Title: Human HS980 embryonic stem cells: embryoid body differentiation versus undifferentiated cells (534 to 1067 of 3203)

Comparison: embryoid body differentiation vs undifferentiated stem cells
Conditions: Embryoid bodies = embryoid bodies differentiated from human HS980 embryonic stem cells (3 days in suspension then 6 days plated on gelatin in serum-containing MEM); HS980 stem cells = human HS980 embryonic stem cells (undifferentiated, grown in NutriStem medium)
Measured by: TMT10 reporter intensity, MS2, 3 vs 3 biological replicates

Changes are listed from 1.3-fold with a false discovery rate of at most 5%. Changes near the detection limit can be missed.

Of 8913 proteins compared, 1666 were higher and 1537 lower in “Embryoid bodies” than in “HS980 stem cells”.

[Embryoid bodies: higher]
Symbol	Fold change
HSPB8	2.4-fold
CTSZ	2.4-fold
MACROH2A2	2.4-fold
RNASET2	2.4-fold
JCAD	2.4-fold
NR2F2	2.4-fold
EFNB3	2.4-fold
GSTM3	2.4-fold
GRAMD2B	2.4-fold
ARHGAP28	2.4-fold
TFPI	2.4-fold
DAB2	2.3-fold
CTNND2	2.3-fold
KIAA1217	2.3-fold
SLC41A3	2.3-fold
CSRP1	2.3-fold
NRP1	2.3-fold
NPC2	2.3-fold
UBL3	2.3-fold
YAP1	2.3-fold
MB	2.3-fold
CCDC138	2.3-fold
ACADL	2.3-fold
OAF	2.3-fold
RHOC	2.3-fold
HECW2	2.3-fold
CD55	2.3-fold
KLK6	2.3-fold
MMP9	2.3-fold
SNX2	2.3-fold
DIAPH2	2.3-fold
XPA	2.3-fold
S100A14	2.3-fold
SAP30L	2.3-fold
CA5B	2.3-fold
HSPG2	2.3-fold
PPL	2.3-fold
CLIP1	2.3-fold
GPR50	2.3-fold
FZD6	2.3-fold
CLEC3B	2.3-fold
MBNL2	2.3-fold
ALDH4A1	2.2-fold
TENM4	2.2-fold
RPS6KA4	2.2-fold
SLIT3	2.2-fold
GLB1L	2.2-fold
HSD17B1	2.2-fold
GAA	2.2-fold
SLC44A2	2.2-fold
TBC1D9	2.2-fold
GGH	2.2-fold
UTRN	2.2-fold
B4GALT1	2.2-fold
ILRUN	2.2-fold
CPEB4	2.2-fold
TSTD1	2.2-fold
FOSB	2.2-fold
POGLUT3	2.2-fold
LTBP1	2.2-fold
TACC1	2.2-fold
ARL4C	2.2-fold
CBLB	2.2-fold
HMGCL	2.2-fold
SLC2A1	2.2-fold
FKBP11	2.2-fold
HEBP1	2.2-fold
FAM83B	2.2-fold
CEBPD	2.2-fold
SLC39A11	2.2-fold
CRYL1	2.2-fold
TBL1X	2.2-fold
ARHGAP44	2.2-fold
RPS6KA5	2.2-fold
TANC2	2.2-fold
PPP1R13L	2.2-fold
CAST	2.2-fold
EZR	2.2-fold
KIF13B	2.2-fold
SUSD2	2.2-fold
MED12L	2.2-fold
SLC7A8	2.2-fold
PALM2AKAP2	2.2-fold
HMOX1	2.2-fold
SVIL	2.2-fold
RAB3IL1	2.2-fold
CPZ	2.2-fold
PPP1R3D	2.2-fold
SDK1	2.2-fold
SEPTIN8	2.2-fold
MICALL1	2.2-fold
ART5	2.2-fold
TUFT1	2.1-fold
MTUS2	2.1-fold
STX12	2.1-fold
SCPEP1	2.1-fold
TMOD2	2.1-fold
SLC67A1	2.1-fold
PIP4K2A	2.1-fold
CA2	2.1-fold
CPVL	2.1-fold
C2CD2	2.1-fold
SRC	2.1-fold
GAB1	2.1-fold
PTPRF	2.1-fold
OSBPL9	2.1-fold
MYL3	2.1-fold
MAN1A2	2.1-fold
PPFIBP1	2.1-fold
DDX11L8	2.1-fold
BASP1	2.1-fold
ARRB1	2.1-fold
INF2	2.1-fold
MYO6	2.1-fold
TNC	2.1-fold
CRYBG2	2.1-fold
AP1S1	2.1-fold
CTNNB1	2.1-fold
SETD7	2.1-fold
PGM2	2.1-fold
MROH1	2.1-fold
PPFIBP2	2.1-fold
MFSD12	2.1-fold
ITPRID2	2.1-fold
DSC2	2.1-fold
STAT6	2.1-fold
PDLIM2	2.1-fold
SLC20A2	2.1-fold
ISG15	2.1-fold
FERMT3	2.1-fold
PLEKHA7	2.1-fold
ENDOU	2.1-fold
OTUB2	2.1-fold
FPGT	2.1-fold
BEX4	2.1-fold
ARHGAP18	2.1-fold
SULF2	2.1-fold
CENATAC	2.1-fold
RAB11FIP1	2.1-fold
TPBG	2.1-fold
SMTNL2	2.1-fold
HEXIM1	2.1-fold
RFLNA	2-fold
IRF9	2-fold
IGFBP2	2-fold
RHOB	2-fold
COL12A1	2-fold
DERA	2-fold
LYPLAL1	2-fold
NAGA	2-fold
LRRC32	2-fold
TPM1	2-fold
ACADS	2-fold
TSG101	2-fold
NFKB2	2-fold
TGFBR2	2-fold
IQGAP2	2-fold
CPTP	2-fold
ARID3A	2-fold
RAB11FIP4	2-fold
JUN	2-fold
PSMB10	2-fold
ASAH1	2-fold
TEAD3	2-fold
MGST3	2-fold
GLIPR2	2-fold
ANXA2/ANXA2P2	2-fold
WWC3	2-fold
LAMB1	2-fold
MACIR	2-fold
NRIP1	2-fold
ALDH6A1	2-fold
CADM1	2-fold
PRKCE	2-fold
BPGM	2-fold
IGFBPL1	2-fold
RAP2C	2-fold
CDC42EP3	2-fold
TMEM134	2-fold
KLF3	2-fold
MVB12B	2-fold
SRR	2-fold
GSDME	2-fold
TAGLN2	2-fold
ENTPD4	2-fold
EGLN1	2-fold
QPRT	2-fold
ANXA9	2-fold
UBASH3B	2-fold
LRRC1	2-fold
STRA6	2-fold
TYMP	2-fold
ELF1	2-fold
ADA	2-fold
STON1	2-fold
GPNMB	2-fold
PUDP	2-fold
HERPUD1	2-fold
DOP1B	2-fold
UBE2J1	2-fold
ATP11A	2-fold
EGFR	2-fold
CMTM3	1.9-fold
HIC2	1.9-fold
ANKS1A	1.9-fold
TNS3	1.9-fold
PPIC	1.9-fold
CAMK1G	1.9-fold
LIFR	1.9-fold
ACP2	1.9-fold
ADGRG6	1.9-fold
PHLDA2	1.9-fold
RBM47	1.9-fold
SGSH	1.9-fold
ANXA11	1.9-fold
RASSF2	1.9-fold
SOAT1	1.9-fold
MAFF	1.9-fold
PABPC5	1.9-fold
RPS6KA3	1.9-fold
NECTIN1	1.9-fold
H1-10	1.9-fold
GALNS	1.9-fold
H0YC42	1.9-fold
CTSD	1.9-fold
LAMP2	1.9-fold
RP2	1.9-fold
CBX8	1.9-fold
BCKDHB	1.9-fold
IDH2	1.9-fold
F11	1.9-fold
ANO6	1.9-fold
MAST4	1.9-fold
SERPINE1	1.9-fold
SLC27A6	1.9-fold
HS1BP3	1.9-fold
CDH3	1.9-fold
FLNB	1.9-fold
ZFHX3	1.9-fold
ARF6	1.9-fold
JUNB	1.9-fold
UNC5C	1.9-fold
S100A10	1.9-fold
MYADM	1.9-fold
LGR4	1.9-fold
CLCN6	1.9-fold
CALD1	1.9-fold
MRGPRX1	1.9-fold
PDE6B	1.9-fold
F11R	1.9-fold
DYSF	1.9-fold
ZBTB34	1.9-fold
GLA	1.9-fold
OVCA2	1.9-fold
PALM	1.9-fold
FGFR2	1.9-fold
GGACT	1.9-fold
ESYT2	1.9-fold
LPCAT2	1.9-fold
EFR3A	1.9-fold
TIMP2	1.9-fold
GORASP1	1.9-fold
CDC42EP1	1.9-fold
RIPOR1	1.9-fold
HAL	1.9-fold
SCUBE3	1.9-fold
LARP7	1.9-fold

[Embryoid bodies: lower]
Gene	Fold change
RAB39A	1.9-fold
FASTKD2	1.9-fold
LDHA	1.8-fold
PRKCB	1.8-fold
FRZB	1.8-fold
MIS18A	1.8-fold
ARMC6	1.8-fold
UCHL1	1.8-fold
SPAG5	1.8-fold
HLTF	1.8-fold
TARS1	1.8-fold
TMSB15B/TMSB15A	1.8-fold
USP37	1.8-fold
AMPH	1.8-fold
SERPINB5	1.8-fold
C1orf226	1.8-fold
CASP8AP2	1.8-fold
ZNF121	1.8-fold
INCENP	1.8-fold
MIS18BP1	1.8-fold
LSM14B	1.8-fold
ZNF48	1.8-fold
OCIAD2	1.8-fold
UBE2T	1.8-fold
ZNF66	1.8-fold
AURKA	1.8-fold
ADCK1	1.8-fold
IDI1	1.8-fold
CREB3L4	1.8-fold
EPHA2	1.8-fold
VIL1	1.8-fold
SKIL	1.8-fold
RRP36	1.8-fold
DUSP16	1.8-fold
CMBL	1.8-fold
ALDH3A2	1.8-fold
ARG2	1.8-fold
PIMREG	1.8-fold
E4F1	1.8-fold
UBE2C	1.8-fold
SNCAIP	1.8-fold
SLX9	1.8-fold
SDHAF3	1.8-fold
PFDN5	1.8-fold
GPT2	1.8-fold
COX18	1.8-fold
SQLE	1.8-fold
HSPB2	1.8-fold
RFWD3	1.8-fold
OIP5	1.8-fold
CHAF1B	1.8-fold
POLR3G	1.8-fold
GATC	1.8-fold
C14orf119	1.8-fold
TSPYL5	1.8-fold
UCK2	1.8-fold
RAD54B	1.8-fold
RFLNB	1.8-fold
SH3BGR	1.8-fold
CYCS	1.8-fold
CDC25A	1.8-fold
PSIP1	1.8-fold
SORBS1	1.8-fold
AZGP1	1.8-fold
FAM117B	1.8-fold
CIP2A	1.8-fold
USP11	1.8-fold
MLKL	1.7-fold
AKAP1	1.7-fold
DES	1.7-fold
FKBP5	1.7-fold
CCDC14	1.7-fold
GRAMD1A	1.7-fold
CCDC152	1.7-fold
TTC39C	1.7-fold
PALD1	1.7-fold
HELB	1.7-fold
KEAP1	1.7-fold
GNG2	1.7-fold
ZNF219	1.7-fold
HACL1	1.7-fold
SGCB	1.7-fold
ITPK1	1.7-fold
SYT11	1.7-fold
MYCN	1.7-fold
TP53	1.7-fold
H7C417	1.7-fold
RRP15	1.7-fold
DESI2	1.7-fold
RASGRP2	1.7-fold
ACBD6	1.7-fold
AMD1	1.7-fold
NOP53	1.7-fold
ZBTB9	1.7-fold
TIMM10B	1.7-fold
CDC25C	1.7-fold
PYCR2	1.7-fold
RIOK1	1.7-fold
MTHFD1L	1.7-fold
RAB13	1.7-fold
TICRR	1.7-fold
ABHD17B	1.7-fold
SEPTIN3	1.7-fold
UNC93B1	1.7-fold
CECR2	1.7-fold
TK1	1.7-fold
ZNF775	1.7-fold
CARD11	1.7-fold
MRM1	1.7-fold
KLHL4	1.7-fold
ZNF423	1.7-fold
PWWP2A	1.7-fold
ICAM3	1.7-fold
NAALAD2	1.7-fold
SDC2	1.7-fold
A0A1W2PRW1	1.7-fold
GNL2	1.7-fold
KAT6B	1.7-fold
ITM2C	1.7-fold
ST6GAL1	1.7-fold
DNAJC18	1.7-fold
EPHB6	1.7-fold
THEMIS2	1.7-fold
ATN1	1.7-fold
CYP2S1	1.7-fold
KLHL7	1.7-fold
GGT1/GGT3P/GGT2P	1.7-fold
DCP1B	1.7-fold
PLCXD1	1.7-fold
LRIG1	1.7-fold
GPRIN1	1.7-fold
RAB34	1.7-fold
PAIP2	1.7-fold
JPT1	1.7-fold
PHAX	1.7-fold
EXOG	1.7-fold
ZNF85	1.7-fold
WDR76	1.7-fold
LRCH2	1.7-fold
ORC6	1.7-fold
USP44	1.7-fold
TCF7L1	1.7-fold
GATM	1.7-fold
NCDN	1.7-fold
SPP1	1.7-fold
COA1	1.7-fold
AGPS	1.7-fold
POLRMT	1.7-fold
AOX1	1.7-fold
NEFL	1.7-fold
TSPAN3	1.7-fold
ROR1	1.7-fold
HSPA9	1.7-fold
EDIL3	1.7-fold
MAPRE2	1.7-fold
AIG1	1.7-fold
RAB38	1.7-fold
GEMIN7	1.7-fold
CCDC8	1.7-fold
PRKAR1B	1.7-fold
PSPH	1.7-fold
CC2D2A	1.7-fold
CENPE	1.7-fold
TEK	1.7-fold
FTH1	1.7-fold
KIF20A	1.7-fold
DDX24	1.7-fold
DPF1	1.7-fold
JADE2	1.7-fold
RPUSD4	1.7-fold
OGFOD1	1.7-fold
SINHCAF	1.7-fold
PIR	1.7-fold
ZNF146	1.7-fold
ALG13	1.7-fold
PCM1	1.7-fold
CEND1	1.7-fold
FAM83F	1.7-fold
ASPM	1.6-fold
TPX2	1.6-fold
SKA2	1.6-fold
TBRG4	1.6-fold
DDX5	1.6-fold
NSA2	1.6-fold
PNO1	1.6-fold
RTKN2	1.6-fold
EXO1	1.6-fold
NUDT15	1.6-fold
TELO2	1.6-fold
WDR62	1.6-fold
SFRP1	1.6-fold
PINX1	1.6-fold
WDCP	1.6-fold
GEMIN5	1.6-fold
KIZ	1.6-fold
UBE2O	1.6-fold
NME4	1.6-fold
WDR74	1.6-fold
DOCK2	1.6-fold
INA	1.6-fold
MOCOS	1.6-fold
KNDC1	1.6-fold
TSR3	1.6-fold
COQ8A	1.6-fold
NDRG4	1.6-fold
SYN2	1.6-fold
PPP1CC	1.6-fold
CRABP1	1.6-fold
ATAD5	1.6-fold
BZW1	1.6-fold
H7C0C1	1.6-fold
DNAJC7	1.6-fold
ABCB7	1.6-fold
HECTD1	1.6-fold
RRP1B	1.6-fold
PSRC1	1.6-fold
NAP1L1	1.6-fold
AGPAT5	1.6-fold
SMPDL3B	1.6-fold
PNMA1	1.6-fold
TSPYL1	1.6-fold
KIF4A	1.6-fold
SGO2	1.6-fold
FGF2	1.6-fold
SLC26A6	1.6-fold
NOA1	1.6-fold
TMEM132B	1.6-fold
GK/GK3	1.6-fold
DPH2	1.6-fold
MSH6	1.6-fold
IDH1	1.6-fold
TUBA4A	1.6-fold
HAUS1	1.6-fold
IGSF8	1.6-fold
TSR1	1.6-fold
PRKCQ	1.6-fold
ZMYM2	1.6-fold
ABHD4	1.6-fold
AGMAT	1.6-fold
MDN1	1.6-fold
MPP2	1.6-fold
DDX20	1.6-fold
PAIP2B	1.6-fold
SCARB1	1.6-fold
POLR2F	1.6-fold
TCF3	1.6-fold
WDHD1	1.6-fold
MMAB	1.6-fold
NCAPD2	1.6-fold
PPAN	1.6-fold
PARD6G	1.6-fold
SPRY4	1.6-fold
TRMT10C	1.6-fold
TIPIN	1.6-fold
ZNF649	1.6-fold
TRIM2	1.6-fold
ZNF106	1.6-fold
MLXIP	1.6-fold
ENY2	1.6-fold
ECD	1.6-fold
ARHGEF6	1.6-fold
GART	1.6-fold
NGFR	1.6-fold
ITGA7	1.6-fold
MCAM	1.6-fold
ZNF724	1.6-fold
TRIM22	1.6-fold